Title: TARS – Threonyl-tRNA synthetase in Sus scrofa [A0A5G2R4G9]

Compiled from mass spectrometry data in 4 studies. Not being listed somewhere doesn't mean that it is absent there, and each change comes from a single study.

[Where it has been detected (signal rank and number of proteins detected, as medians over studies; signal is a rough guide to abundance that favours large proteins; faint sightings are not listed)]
  stomach pylorus [rank 420 of 3000 (1 study)]
  duodenum [rank 530 of 3500 (1 study)]
  distal colon [rank 660 of 3200 (1 study)]
  jejunum [rank 690 of 3500 (1 study)]
  cecum [rank 710 of 3500 (1 study)]
  peripheral blood mononuclear cells [rank 660 of 2800 (1 study)]
  granulosa cells [rank 860 of 4300 (1 study)]
  proximal colon [rank 800 of 3500 (1 study)]
  stomach fundus [rank 730 of 2400 (1 study)]
  ileum [rank 1000 of 3300 (1 study)]
  left atrium [rank 1700 of 5200 (1 study)]
  left ventricle [rank 1700 of 5000 (1 study)]
  right atrium [rank 1800 of 5200 (1 study)]
  right ventricle [rank 1900 of 5000 (1 study)]